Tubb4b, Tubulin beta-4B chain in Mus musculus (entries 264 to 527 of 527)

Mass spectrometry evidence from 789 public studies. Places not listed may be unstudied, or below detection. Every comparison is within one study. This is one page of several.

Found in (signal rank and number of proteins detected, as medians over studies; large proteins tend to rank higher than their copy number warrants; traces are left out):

colon epithelial cells	rank 550 of 4700 (3 studies, 220 to 3100)
intestinal crypt (Paneth cell-enriched)	rank 260 of 1000 (1 study)
hematopoietic stem cells	rank 320 of 1500 (3 studies, 110 to 330)
muscle satellite cells	rank 430 of 2700 (1 study)
humerus	rank 130 of 240 (1 study)
Y1 cells	rank 500 of 3400 (1 study)
bone marrow myeloid cells	rank 160 of 300 (1 study)
embryonic heart ventricle	rank 220 of 500 (1 study)
soleus muscle	rank 330 of 1200 (4 studies, 80 to 580)
extensor digitorum longus muscle	rank 390 of 1600 (1 study)
ileum (Mus musculus with Schistosoma mansoni)	rank 330 of 1100 (1 study)
forebrain	rank 680 of 4700 (2 studies, 3 to 1400)
blood plasma	rank 290 of 860 (4 studies, 220 to 790)
kidney (Mus musculus with Mouse kidney parvovirus)	rank 460 of 2100 (1 study)
flexor digitorum brevis muscle	rank 430 of 1700 (1 study)
cerebrospinal fluid	rank 300 of 710 (3 studies, 180 to 630)
KP-1 cells	rank 670 of 3600 (1 study)
cortical astrocytes	rank 390 of 1200 (1 study)
mammary tumor cells	rank 610 of 2700 (1 study)
CLU177 cells	rank 780 of 4100 (1 study)
Hoxb8-FL cells	rank 630 of 2600 (1 study)
alveolar macrophages	rank 780 of 4000 (1 study)
myeloid-derived suppressor cells	rank 230 of 340 (1 study)
synovial fluid cells	rank 740 of 3100 (1 study)
hepatocellular carcinoma tumor	rank 480 of 1100 (1 study)
blood serum	rank 500 of 950 (2 studies, 400 to 590)
LSK hematopoietic stem and progenitor cells	rank 690 of 1500 (1 study)
ascites	rank 760 of 1500 (2 studies, 710 to 810)
hippocampal neurons	rank 2200 of 8000 (1 study)
dorsal root ganglion macrophages	rank 1100 of 1900 (1 study)
embryo head	rank 2900 of 7400 (1 study)
MH22a cells	rank 3200 of 6300 (1 study)

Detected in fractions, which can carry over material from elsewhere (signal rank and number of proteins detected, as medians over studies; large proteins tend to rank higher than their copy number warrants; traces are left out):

inferior colliculus, synaptosome-enriched P2 fraction	rank 1 of 4700 (1 study)
brain, synaptoneurosomes	rank 3 of 4300 (1 study)
hippocampus, plaque penumbra 2	rank 1 of 440 (1 study)
hippocampus, plaque penumbra 1	rank 1 of 360 (1 study)
testis, 80S ribosomes	rank 3 of 1400 (1 study)
cortical neurons, axons	rank 3 of 1100 (1 study)
striatum synaptosomes, synaptosomes	rank 5 of 2500 (1 study)
TKE2 cells, extracellular vesicles	rank 4 of 1200 (1 study)
cerebral cortex, synaptic fraction	rank 5 of 1700 (1 study)
forebrain, integral membranes	rank 7 of 1900 (1 study)
hippocampus, cytosol	rank 16 of 7800 (1 study)
bone marrow, cytoplasm	rank 16 of 7300 (1 study)
hippocampus, senile plaques	rank 3 of 250 (1 study)
brain, synaptosomes	rank 8 of 1800 (1 study)
embryonic stem cells, cytosol	rank 11 of 3300 (1 study)
cerebral cortex, cytosol	rank 18 of 8200 (1 study)
induced regulatory T cells, cell surface	rank 10 of 2400 (1 study)
E0771 LM2 cells, plasma membrane	rank 12 of 3300 (1 study)
lung, nuclear extract	rank 19 of 7400 (1 study)
striatum, synaptosomes	rank 15 of 4300 (2 studies)
kidney, nuclear extract	rank 20 of 7200 (1 study)
cerebellar neurons, axons	rank 9 of 1100 (1 study)
brain, mitochondria	rank 14 of 2400 (3 studies, 3 to 30)
embryonic stem cells, nucleus	rank 19 of 4200 (1 study)
cerebral cortex, synaptosomes	rank 27 of 8100 (1 study)
MIN6 cells, extracellular vesicles	rank 10 of 1100 (1 study)
sciatic nerve, myelin	rank 10 of 1000 (1 study)
synaptosomes	rank 16 of 2300 (2 studies, 5 to 27)
embryonic fibroblasts, cytoplasm	rank 15 of 2000 (1 study)
spinal cord, insoluble fraction	rank 21 of 3800 (1 study)
astrocytes, culture medium	rank 20 of 3400 (1 study)
hepatocytes, culture medium	rank 13 of 1400 (1 study)
striatum, synaptic mitochondria	rank 12 of 1000 (1 study)
hippocampus, P2 membrane fraction	rank 21 of 2900 (1 study)
cerebral cortex, synaptoneurosomes	rank 30 of 5500 (2 studies, 21 to 38)
embryonic fibroblasts, membranes	rank 25 of 3700 (1 study)
C2C12 cells, extracellular vesicles	rank 10 of 540 (1 study)
striatum, extracellular vesicles	rank 13 of 790 (1 study)
brain, ribosomes	rank 9 of 340 (1 study)
B16-F10 cells, extracellular vesicles	rank 20 of 1500 (1 study)
4T1 cells, extracellular vesicles	rank 18 of 1100 (1 study)
lung, integral membranes	rank 26 of 2200 (1 study)
hippocampus, synaptosomes	rank 36 of 4000 (4 studies, 7 to 230)
B16-F1 cells, extracellular vesicles	rank 22 of 1500 (1 study)
striatum, synaptic membranes	rank 30 of 2400 (1 study)
intestinal organoids, mitochondria	rank 33 of 2700 (1 study)
liver, extracellular matrix	rank 34 of 2800 (1 study)
hippocampus, soluble fraction	rank 25 of 1500 (1 study)
67NR cells, extracellular vesicles	rank 15 of 510 (1 study)
brain, extracellular vesicles	rank 24 of 1300 (5 studies, 3 to 380)
pancreas, soluble fraction	rank 45 of 4000 (1 study)
brain and spinal cord, myelin	rank 48 of 4400 (1 study)
liver, nuclear extract	rank 59 of 6500 (1 study)
B16-F1R2 cells, extracellular vesicles	rank 29 of 1500 (1 study)
bone marrow-derived macrophages, extracellular vesicles	rank 24 of 830 (1 study)
brain, peptide fraction (molecular weight cut-off filtrate)	rank 21 of 630 (1 study)
RAW264.7 cells, phagosomes	rank 46 of 2800 (1 study)
urinary bladder, integral membranes	rank 39 of 1800 (1 study)
liver, cytoplasm	rank 75 of 6600 (1 study)
cortical cultures, culture medium (Mus musculus with Human alphaherpesvirus 1)	rank 49 of 2600 (1 study)
cytotoxic T cells, extracellular vesicles	rank 38 of 1500 (1 study)
cortical cultures, culture medium	rank 50 of 2500 (1 study)
cultured cancer cell lines, extracellular vesicles	rank 38 of 1400 (1 study)
lung, soluble fraction	rank 45 of 1900 (1 study)
heart, membranes	rank 81 of 4900 (1 study)
macrophages, ribosomes	rank 45 of 1400 (1 study)
bone marrow, membranes	rank 120 of 8500 (1 study)
retina, membranes	rank 65 of 2600 (2 studies, 18 to 110)
spleen, integral membranes	rank 60 of 2200 (1 study)
lung, extracellular vesicles	rank 67 of 2600 (1 study)
tail tendon, high salt/SDS extract	rank 45 of 1100 (1 study)
brain, mitochondrial-derived vesicles	rank 25 of 330 (1 study)
pancreatic cancer cells, culture medium	rank 77 of 2800 (1 study)
lung, insoluble fraction	rank 65 of 2000 (1 study)
bone marrow-derived macrophages, culture medium	rank 51 of 1200 (1 study)
pancreatic cancer cells, cell surface	rank 36 of 590 (1 study)
cerebral cortex, synaptic membranes	rank 50 of 1100 (1 study)
brain microvessels, microvascular fragments	rank 150 of 9100 (1 study)
skeletal muscle, cytosol	rank 62 of 1500 (1 study)
liver, post-nuclear supernatant	rank 100 of 3800 (1 study)
intestine, integral membranes	rank 77 of 1900 (1 study)
small intestine, extracellular vesicles	rank 55 of 900 (1 study)
C2C12 cells, cytoplasm	rank 160 of 6900 (1 study)
embryonic stem cells, nuclear extract	rank 100 of 2700 (1 study)
gastrocnemius muscle, soluble fraction	rank 130 of 4300 (1 study)
RAW264.7 osteoclast-like cells, extracellular vesicles	rank 48 of 610 (1 study)
iKras PDAC cells, OOPS organic phase	rank 100 of 2600 (1 study)
triceps brachii muscle, soluble fraction	rank 54 of 720 (1 study)
heart, decellularized extracellular matrix	rank 100 of 2600 (1 study)
brain, nucleus	rank 82 of 1600 (2 studies, 35 to 130)
kidney, integral membranes	rank 89 of 1700 (1 study)
hippocampus, synaptic membranes	rank 120 of 2900 (1 study)
reprogrammed hepatocytes, culture medium	rank 90 of 1700 (1 study)
brain, pericentric heterochromatin	rank 120 of 2800 (1 study)
brain, myelin	rank 60 of 640 (5 studies, 9 to 100)
K7M2 cells, extracellular vesicles	rank 64 of 700 (1 study)
triceps brachii muscle, myofibrillar fraction	rank 54 of 460 (1 study)
skeletal muscle, myofibrillar fraction	rank 89 of 1100 (1 study)
liver, membranes	rank 160 of 3500 (1 study)
bone marrow-derived dendritic cells, phagosomes	rank 140 of 2300 (1 study)
prostate dorsolateral lobe, extracellular matrix	rank 100 of 1200 (1 study)
iKras PDAC cells, RNA-bound proteins (OOPS interface)	rank 140 of 2200 (1 study)
brain, RNA-bound proteins (XRNAX)	rank 76 of 670 (1 study)
dermal microvascular endothelial cells, extracellular vesicles	rank 180 of 3300 (1 study)
C2C12 cells, nucleus	rank 240 of 5800 (1 study)
heart left ventricle, soluble fraction	rank 200 of 3800 (1 study)
thymus, ribosomes	rank 49 of 230 (1 study)
cerebellum, synaptic membranes	rank 180 of 3000 (1 study)
tail tendon, soluble fraction	rank 170 of 2600 (1 study)
GT1-7 cells, mitochondria	rank 210 of 3400 (1 study)
3T3-J2 fibroblasts, culture medium	rank 120 of 1100 (1 study)
brain endothelial cells, extracellular vesicles	rank 250 of 4900 (1 study)
skeletal muscle, integral membranes	rank 130 of 1100 (1 study)
prefrontal cortex, synaptic membranes	rank 220 of 3100 (1 study)
kidney, ribosomes	rank 70 of 310 (1 study)
hippocampus, FACS-sorted mossy fiber synaptosomes	rank 200 of 2400 (1 study)
GT1-7 cells, light organelle pellet	rank 260 of 3500 (1 study)
heart, integral membranes	rank 140 of 1100 (1 study)
mouse embryonic fibroblasts, extracellular vesicles	rank 75 of 280 (1 study)
pluripotent stem cells, chromatin	rank 340 of 5600 (1 study)
T cells, extracellular vesicles	rank 120 of 620 (1 study)
pancreatic ductal adenocarcinoma cells, integrin adhesion complexes	rank 98 of 420 (1 study)
liver, extracellular vesicles	rank 180 of 1400 (1 study)
cortical neuron neurites, neurites	rank 350 of 4500 (1 study)
gonadal white adipocytes, culture medium	rank 510 of 6900 (1 study)
Neuro-2a cells, soluble fraction	rank 220 of 1300 (1 study)
MC3T3-E1 cells, matrix vesicles	rank 250 of 1600 (1 study)
Tm1 cells, culture medium	rank 210 of 940 (1 study)
forebrain excitatory neurons, nucleus	rank 340 of 2100 (1 study)
striatum, crude synaptosomes	rank 230 of 830 (1 study)
primary hepatocytes, insoluble fraction	rank 370 of 2200 (1 study)
bone marrow c-Kit+ cells, culture medium	rank 280 of 1000 (1 study)
MH-S cells, extracellular vesicles	rank 630 of 4300 (1 study)
T-cell blasts, exosomes	rank 570 of 3500 (1 study)
liver, nucleus	rank 530 of 2800 (1 study)
T-cell blasts, T-cell immunological synaptosomes	rank 590 of 3300 (1 study)
kidney tubular epithelial cells, mitochondria	rank 400 of 1400 (1 study)
brain, membranes	rank 690 of 3900 (3 studies, 120 to 790)
embryonic stem cells, chromatin	rank 780 of 4200 (3 studies, 750 to 1000)
bone marrow-derived macrophages, phagosomes	rank 570 of 2100 (1 study)
cortical neuron soma, soma	rank 990 of 5800 (1 study)

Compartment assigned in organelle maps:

cytosol	E14TG2a cells, RAW264.7 cells

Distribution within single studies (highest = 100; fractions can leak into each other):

telencephalon 100, cerebellum 75, lung 38, spleen 32, down to liver 27
thymus 100, lung 53, spleen 50, kidney 22
morula 100, late 2-cell embryo 94, 4-cell embryo 93, 8-cell embryo 81, down to blastocyst 45
brain nucleus 100, brain pericentric heterochromatin 88, liver nucleus 19, liver pericentric heterochromatin 4
microglia 100, cultured microglia 49, BV-2 cells 35
brain 100, kidney 51, liver 34
brain 100, lung 32, spleen 32, bone marrow 28, down to small intestine 6
sciatic nerve 100, dorsal spinal cord 90, dorsal root ganglion 68, paw skin 50
fractions of neural stem cells: cytosol 100, whole 64, nucleus 21
rod photoreceptors 100, cone photoreceptors 86, retina 4
fractions of 4T1 cells: large extracellular vesicles 100, blebbisomes 97, small extracellular vesicles 94, 2800 g pellet 77, down to motile vesicles 8

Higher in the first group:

anti-IgM (40 h) vs naive, in B cells purified from lymph nodes of adult C57BL/6 mice: 1.7× (n=3)
anti-IgM + anti-CD40 (40 h) vs naive, in B cells purified from lymph nodes of adult C57BL/6 mice: 1.8× (n=3)
anti-IgM + anti-CD40 + IL-4 (40 h) vs naive, in B cells purified from lymph nodes of adult C57BL/6 mice: 1.7× (n=3)
anti-IgM + IL-4 (40 h) vs naive, in B cells purified from lymph nodes of adult C57BL/6 mice: 1.6× (n=3)
K3 tauopathy transgenic vs wild type, both vehicle-treated, in brain hemispheres of mice: 1.4× (n=4)
K3 tauopathy model vs wild type, both vehicle-treated, in left brain hemisphere (without cerebellum) of male mice: 1.3× (n=4)
day 3 vs day 0 of reprogramming, wild-type, in mouse embryonic fibroblasts and early iPSC colonies during reprogramming with Yamanaka factors: 2.7× (n=3)
day 3 vs day 0 of reprogramming, CYLD-deficient, in mouse embryonic fibroblasts and early iPSC colonies during reprogramming with Yamanaka factors: 2.7× (n=3)
Tfam knockout vs control, in Percoll-purified mitochondria from hearts of mice: 1.9× (n=2)
MYC-driven hepatocellular carcinoma (MYC on) vs normal liver (MYC off), in liver of LAP-tTA/tetO-MYC mice: 3× (n=9)
poly(I:C) (10 µg/ml, 24 h) vs untrained, in macrophages differentiated in culture from mouse Hoxb8 progenitors with M-CSF: 1.6× (n=4)
IL-4 and IL-33 vs untreated, in cultured primary mouse mast cells: 1.5× (n=4)
IgE, IL-4 and IL-33 vs untreated, in cultured primary mouse mast cells: 1.8× (n=4)
24 h activation with anti-CD3/CD28 vs resting, young mice, in naive CD4+ T cells purified from spleens of mice: 1.8× (n=3)
E15.5 vs E14, in neocortex lysate of CD-1 mice: 1.8× (n=3)
E17 vs E15.5, in polysome fraction from neocortex of CD-1 mice: 1.6× (n=3)
postnatal day 5 vs day 2, in oocytes isolated from mouse ovaries: 2.3× (n=6)
homozygous R349P desmin knock-in vs wild type, type I fibers, in laser-microdissected type I fibers of soleus and tibialis anterior muscle from mice: 2.3× (n=3)
homozygous R349P desmin knock-in vs wild type, type IIa fibers, in laser-microdissected type IIa fibers of soleus and tibialis anterior muscle from mice: 2.8× (n=3)
high-fat diet vs control diet, in subcutaneous white adipose tissue of adult male C57BL/6 mice: 1.6× (n=6)
high-fat diet in low responders vs control diet, in subcutaneous white adipose tissue of adult male C57BL/6 mice: 1.7× (n=5)

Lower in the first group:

blastocyst vs full-grown oocyte, in blastocysts from C57BL/6J female x PWK/PhJ male mice, cultured in vitro from 8-cell embryos vs full-grown oocytes of C57BL/6J female mice: 2× (n=2)
mTOR inhibitor (5 days) vs normal E4.5, in single pre-implantation mouse embryos: 2.2× (n=4)
5 days after Trypanosoma brucei brucei infection vs before infection, in haptoglobin-knockout mice, in blood plasma of haptoglobin-knockout mice: 1.6× (n=4)
CD3/CD28 activation for 24 h vs non-stimulated, empty vector, in primary CD4+ T cells from mice transduced with an empty vector: 1.5× (n=4)
CD3/CD28 activation for 48 h vs non-stimulated, empty vector, in primary CD4+ T cells from mice transduced with an empty vector: 1.7× (n=4)
neonatal vs normal-hearing adult, in cochleae of male BALB/c mice vs cochleae of adult male BALB/c mice: 2× (n=3)
Lrpprc knockout vs control, in Percoll-purified mitochondria from hearts of mice: 3.2× (n=3)
Western diet with sugar water vs low-fat control diet, in liver of adult male B6129SF1/J mice: 2.5× (n=10)
4F mini-oocytes (day 21) vs in vivo fully grown oocytes, in oocyte-like cells (mini-oocytes) induced in culture from mouse embryonic stem cells vs fully grown oocytes collected from ovaries of mice: 3.8× (n=3)
8F mini-oocytes (day 21) vs in vivo fully grown oocytes, in oocyte-like cells (mini-oocytes) induced in culture from mouse embryonic stem cells vs fully grown oocytes collected from ovaries of mice: 2.9× (n=3)
valinomycin vs vehicle, in mouse NIH-3T3 fibroblasts: 1.8× (n=3)
Padi6 homozygous knockout vs Padi6 heterozygous, in germinal vesicle oocytes of Padi6 mutant mice: 2× (n=3)
Tmem232 knockout vs wild type, in sperm from the cauda epididymis of 8-week-old male mice: 1.8× (n=3)
early pachytene vs zygotene spermatocytes, in sorted male germ cells from mouse testis: 1.6× (n=3)
glutamatergic neuron-specific Fbxo7 knockout vs wild type, in synaptic membrane fraction from striatum of mice: 1.7× (n=3)

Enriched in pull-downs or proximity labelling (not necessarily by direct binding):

anti-gephyrin antibody 3B11 pull-down vs control IgG pull-down, in pull-downs with anti-gephyrin or control binders from cortex and hippocampus lysates of adult C57BL/6J mice vs pull-downs with control IgG from cortex and hippocampus lysates of adult C57BL/6J mice: 4.7× (n=3, technical repeats)
anti-gephyrin DARPin-hFc 27F3 pull-down vs control DARPin E3_5-hFc pull-down, in pull-downs with anti-gephyrin or control binders from cortex and hippocampus lysates of adult C57BL/6J mice: 2.3× (n=3, technical repeats)
anti-gephyrin DARPin-hFc 27G2 pull-down vs control DARPin E3_5-hFc pull-down, in pull-downs with anti-gephyrin or control binders from cortex and hippocampus lysates of adult C57BL/6J mice: 3.4× (n=3, technical repeats)
CD5-OST pull-down vs wild-type control pull-down, not stimulated, in Strep-Tactin pull-downs from short-term expanded primary CD4+ T cells of mice: 2.1× (n=3)
CD5-OST pull-down vs wild-type control pull-down, anti-CD3 and anti-CD4 stimulation for 30 s, in Strep-Tactin pull-downs from short-term expanded primary CD4+ T cells of mice: 3.6× (n=3)
CD5-OST pull-down vs wild-type control pull-down, anti-CD3 and anti-CD4 stimulation for 120 s, in Strep-Tactin pull-downs from short-term expanded primary CD4+ T cells of mice: 2.3× (n=3)
CD5-OST pull-down vs wild-type control pull-down, anti-CD3 and anti-CD4 stimulation for 300 s, in Strep-Tactin pull-downs from short-term expanded primary CD4+ T cells of mice: 2.7× (n=3)
PI(4,5)P2 beads vs control beads, in PIP-bead pull-downs from mouse CD4+ T cells: quantified only in PI(4,5)P2 (n=2)
TBK1 pull-down vs GFP alone, in affinity pull-downs from cultured mouse cells: 2.8× (n=8)
TUBA4A pull-down vs GFP alone, in affinity pull-downs from cultured mouse cells: 110× (n=8)
DPPA3-FLAG anti-FLAG pull-down vs control IgG, in anti-FLAG pull-downs from formaldehyde-crosslinked doxycycline-inducible Dppa3-FLAG mouse embryonic stem cells: 6.6× (n=3)
HDAC6 pull-down in wild-type vs HDAC6 knockout cells, both treated with cytochalasin D, in anti-HDAC6 pull-downs from mouse fibroblast cells: 2.3× (n=3)
anti-Z-AAT immunoprecipitation in PiZ mice vs in wild-type mice, in anti-human alpha-1 antitrypsin immunoprecipitates from livers of male C57BL/6J mice: 4.6× (n=4)
APEX2 labeling vs APEX2-negative control, in streptavidin pull-downs from medial forebrain bundle of adult mice with APEX2 expressed in dopaminergic neurons: 3.8× (n=4)
APEX2 labeling vs APEX2-negative control, in streptavidin pull-downs from ventral midbrain of adult mice with APEX2 expressed in dopaminergic neurons: 8.1× (n=4)

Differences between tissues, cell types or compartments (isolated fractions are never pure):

MoVes vs small EVs, in extracellular vesicles from mouse 4T1 breast cancer cells: 9.8× lower (n=3)
MoVes vs large EVs, in extracellular vesicles from mouse 4T1 breast cancer cells: 14× lower (n=3)
MDVs vs parental mitochondria, PINK1 wild-type, in Mus musculus brain: 3.1× lower (n=3)
MDVs vs parental mitochondria, PINK1 knockout, in Mus musculus brain: 3.1× lower (n=3)
nuclear extract vs cytosolic fraction, in fractions of E14 mouse embryonic stem cells: 6.1× lower (n=2)
kidney vs liver, in Mus musculus ribosomes: 1.7× higher (n=4)
kidney vs brain, in Mus musculus: 2× lower (n=2)
kidney vs liver, ZT4, in Mus musculus nuclear extract: 1.7× higher (n=3)
kidney vs liver, ZT7, in Mus musculus nuclear extract: 2.2× higher (n=3)
liver vs brain, in Mus musculus: 2× lower (n=2)
liver vs brain, in Mus musculus: 3× lower (n=2)
lung vs kidney, in Mus musculus: 2.2× higher (n=3)
lung vs liver, in Mus musculus membranes: 3.2× higher (n=3)
lung vs liver, ZT7, in Mus musculus nuclear extract: 1.7× higher (n=3)
nucleus vs whole cell input, in mouse neural stem cells: 3.1× lower (n=4)
nucleus vs cytosol, in mouse neural stem cells: 5× lower (n=4)
pDC vs cDC1, in Mus musculus: 2.2× lower (n=4)
epithelial cell-enriched fraction vs whole jejunum tissue, in Mus musculus: 1.7× lower (n=9)
TIS vs parental cell lysate, in Mus musculus T-cell blasts: 2× lower (n=3)
exosomes vs parental cell lysate, in Mus musculus T-cell blasts: 11× lower (n=3)
TIS vs parental cell lysate, in Mus musculus T-cell blasts: 6× lower (n=3)
exosomes vs parental cell lysate, in Mus musculus T-cell blasts: 1.5× lower (n=3)
thymus vs spleen, in Mus musculus: 1.7× higher (n=3)

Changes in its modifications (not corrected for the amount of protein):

K324 ubiquitination (K-GG remnant) (P68372): high-fat diet-induced obesity vs lean chow diet, in epididymal white adipose tissue of male C57BL/6J mice: 2.1× lower (n=3)
K58 ubiquitination (K-GG remnant) (P68372): high-fat diet-induced obesity vs lean chow diet, in epididymal white adipose tissue of male C57BL/6J mice: 2.5× lower (n=3)
S172 phosphorylation (P68372): pilocarpine-induced status epilepticus vs mock treatment, both 24 h after, diazepam given to both, in hippocampus of adult male C57BL/6N mice: 2.2× higher (n=4)
S339 phosphorylation (P68372): K3 tauopathy transgenic vs wild type, both vehicle-treated, in brain hemispheres of mice: 1.6× higher (n=4)
Y50 phosphorylation (P68372): wild-type ULK1 vs kinase-dead ULK1, in mouse embryonic fibroblast lysate immobilized on beads, on-bead in vitro kinase assay: 6× lower (n=3)